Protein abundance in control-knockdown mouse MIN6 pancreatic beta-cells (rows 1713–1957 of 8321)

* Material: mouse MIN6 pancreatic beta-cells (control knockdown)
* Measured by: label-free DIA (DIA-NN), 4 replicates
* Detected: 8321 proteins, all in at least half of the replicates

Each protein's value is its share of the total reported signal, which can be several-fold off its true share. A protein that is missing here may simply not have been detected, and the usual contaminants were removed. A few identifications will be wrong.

Symbol	Amount (ppm)	Seen in
Nop58	120	4/4
Opa1	120	4/4
Ctsz	120	4/4
P3h4	120	4/4
Mrfap1	120	4/4
Plxnb2	120	4/4
Meak7	120	4/4
Man1b1	120	4/4
Pter	120	4/4
Eif2s2	120	4/4
Psmd7	120	4/4
Gmps	120	4/4
Stub1	120	4/4
Fdps	120	4/4
Asph	120	4/4
Ints10	120	4/4
Mfge8	120	4/4
Hat1	120	4/4
Fabp5	120	4/4
Sv2a	120	4/4
Uqcrh	120	4/4
Gmppa	120	4/4
Exog	120	4/4
Ubxn4	120	4/4
Tkt	120	4/4
Dhrs1	120	4/4
Wdr11	120	4/4
Mtap	120	4/4
Suz12	120	4/4
Fip1l1	120	4/4
Rims2	120	4/4
B3galt5	120	4/4
Hacd3	120	4/4
Tfg	120	4/4
Dhfr	120	4/4
Cntrob	120	4/4
Ppp1r7	120	4/4
Col6a6	120	4/4
Rufy1	120	4/4
Sec24a	120	4/4
Gins3	120	4/4
Tbce	120	4/4
Stk32a	120	4/4
Casz1	120	4/4
Galns	120	4/4
Lypla1	120	4/4
Maoa	120	4/4
Rps17	120	4/4
Hip1r	120	4/4
Skic2	120	4/4
Ddt	120	4/4
Kpna2	120	4/4
Xpnpep1	120	4/4
Armc10	120	4/4
Plcxd3	120	4/4
Fkbp1b	110	4/4
Stim1	110	4/4
Yipf4	110	4/4
Fanca	110	4/4
Usp24	110	4/4
Tmem120b	110	4/4
Chchd2	110	4/4
Osbp	110	4/4
Hmgcl	110	4/4
Twsg1	110	4/4
Lepr	110	3/4
Srpra	110	4/4
Tbcd	110	4/4
Pi4k2a	110	4/4
Ctnnd2	110	4/4
Sdcbp	110	4/4
Ndufa2	110	4/4
Golga2	110	4/4
Gna11	110	4/4
Rprd2	110	4/4
Herc4	110	4/4
Tbc1d9	110	4/4
Pop1	110	4/4
Gna13	110	4/4
Ppp4r3a	110	4/4
Prkca	110	4/4
Mpdz	110	4/4
Pofut2	110	4/4
Ina	110	4/4
Myh14	110	4/4
Ppid	110	4/4
Pdk3	110	4/4
Timm13	110	4/4
Edc4	110	4/4
Nudt5	110	4/4
Timmdc1	110	4/4
Nhlrc2	110	4/4
Rbm39	110	4/4
Gtpbp10	110	4/4
Thnsl1	110	4/4
Pcnp	110	4/4
Kdm6a	110	4/4
Fkbp3	110	4/4
Eps8l2	110	4/4
Mul1	110	4/4
Alg5	110	4/4
Xpo5	110	4/4
Paxip1	110	4/4
Lgals3bp	110	4/4
Lamtor1	110	4/4
Thoc3	110	4/4
Bola1	110	4/4
Ift172	110	4/4
Nipsnap3b	110	4/4
Tor1b	110	4/4
Tmem68	110	4/4
Fxr1	110	4/4
Mboat1	110	4/4
Birc6	110	4/4
FAM120A	110	4/4
Ruvbl2	110	4/4
Mrps33	110	4/4
Xpo7	110	4/4
Cit	110	4/4
Nt5dc2	110	4/4
Cbs	110	4/4
Unc45a	110	4/4
Carnmt1	110	4/4
Gins4	110	4/4
Far1	110	4/4
Nutf2	110	4/4
Tp53bp1	110	4/4
Dcaf13	110	4/4
Hax1	110	4/4
Wdr36	110	4/4
Lsg1	110	4/4
Acp1	110	4/4
Spint1	110	4/4
Fubp1	110	4/4
Itfg1	110	4/4
Rcor3	110	4/4
Tpx2	110	4/4
Psma2	110	4/4
Trim33	110	4/4
Eif3k	110	4/4
Prpf6	110	4/4
Syn1	110	4/4
Efcab7	110	4/4
Aldh3a2	110	4/4
Csnk1a1	110	4/4
Emc2	110	4/4
Sympk	110	4/4
Eif5	110	4/4
Nmral1	110	4/4
Mprip	110	4/4
Hapln1	110	4/4
Sod1	110	4/4
D17h6s53e	110	4/4
Ublcp1	110	4/4
Nsun2	110	4/4
Ndufs6	110	4/4
Cluh	110	4/4
Slc16a1	110	4/4
Pgrmc1	110	4/4
Tbc1d1	110	4/4
Pklr	110	4/4
Dnajc30	110	4/4
Ap3d1	110	4/4
Znf207	110	4/4
Agpat5	110	4/4
Vamp8	110	4/4
Gnl2	110	4/4
Tle5	110	4/4
Dennd4b	110	3/4
Etfdh	100	4/4
Mast1	100	4/4
Slc35b2	100	4/4
Chaf1a	100	4/4
Dnajc11	100	4/4
Gch1	100	4/4
Eml4	100	4/4
Pdxk	100	4/4
Cip2a	100	4/4
Pitpnm2	100	4/4
Snrpa	100	4/4
Isoc2a	100	4/4
Vcpip1	100	4/4
Smad4	100	4/4
Hmgn5	100	4/4
Nfu1	100	4/4
Snap25	100	4/4
Txnrd2	100	4/4
Rnmt	100	4/4
Ethe1	100	4/4
Acd	100	4/4
Trrap	100	4/4
Cnot6l	100	4/4
Dbt	100	4/4
Plod3	100	4/4
Serbp1	100	4/4
Armcx3	100	4/4
Cops6	100	4/4
Pank4	100	4/4
Cnpy3	100	4/4
Suclg2	100	4/4
Amn1	100	4/4
Rcn2	100	4/4
Cdkn1b	100	4/4
Ppp2r3a	100	4/4
Cdc40	100	4/4
Dnajc9	100	4/4
Slc33a1	100	4/4
Mccc1	100	4/4
Dhx8	100	4/4
Srm	100	4/4
Mid2	100	4/4
Cdk5rap2	100	4/4
Myl12a	100	4/4
Psmc1	100	4/4
Fndc3a	100	4/4
Rpl36a	100	4/4
Creld1	100	4/4
Chd4	100	4/4
Hspa4l	100	4/4
Apool	100	4/4
Cc2d1b	100	4/4
Kdm1b	100	4/4
Dnlz	100	4/4
Stk25	100	4/4
Sugt1	100	4/4
Gusb	100	4/4
Pycr3	100	4/4
Ehd1	100	4/4
Fam162a	100	4/4
Cltb	100	4/4
Nup85	100	4/4
Kidins220	100	4/4
Nudt21	100	4/4
Tmed5	100	4/4
Tax1bp1	100	4/4
Rpa2	100	4/4
Smc2	100	4/4
Chmp7	100	4/4
Naa20	100	4/4
Ube2m	100	4/4
Mtmr9	100	4/4
Mpdu1	100	4/4
Tacc2	100	4/4
Slc38a5	100	4/4
Ptgr3	100	4/4